Surface-shaved proteins of pan-drug-resistant versus antibiotic-sensitive Pseudomonas aeruginosa cystic fibrosis isolates

Pseudomonas aeruginosa isolates from cystic fibrosis airways were compared by trypsin shaving of live cells followed by mass spectrometry of the released peptides. Pan-drug-resistant isolates came from patients with long-term chronic colonization, while antibiotic-sensitive isolates came from patients with recent infection. Each sample is a different clinical strain, so resistance and stage of infection go together, and strain-to-strain genetic differences add to the variation.

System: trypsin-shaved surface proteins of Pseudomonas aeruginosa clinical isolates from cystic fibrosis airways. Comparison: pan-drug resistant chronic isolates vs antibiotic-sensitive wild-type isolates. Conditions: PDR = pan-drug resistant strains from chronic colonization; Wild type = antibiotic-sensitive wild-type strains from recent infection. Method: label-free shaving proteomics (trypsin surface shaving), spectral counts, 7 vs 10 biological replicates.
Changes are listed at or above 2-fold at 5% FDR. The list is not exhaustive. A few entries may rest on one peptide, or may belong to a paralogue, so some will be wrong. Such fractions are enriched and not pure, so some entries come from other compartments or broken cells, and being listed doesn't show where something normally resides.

Of 2287 proteins tested, 2 were higher and 1 lower in “PDR” than in “Wild type”.

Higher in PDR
Probable binding protein component of ABC transporter (PA5082): 13x, 7/7 agree, q=0.001; Beta-lactamase (ampC): 10x, 7/7 agree, q=0.02.

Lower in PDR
Type VI secretion system contractile sheath large subunit (PA1658): 15x, 7/7 agree, q=2e-05.

The chromosomal beta-lactamase AmpC is higher in the pan-resistant isolates, in keeping with their beta-lactam resistance. A type VI secretion system contractile sheath protein is lower, although the study describes secretion-system proteins in general as a trait expressed later in chronic adaptation. Because resistance and chronic infection are linked in this design, the changes cannot be attributed to either one alone.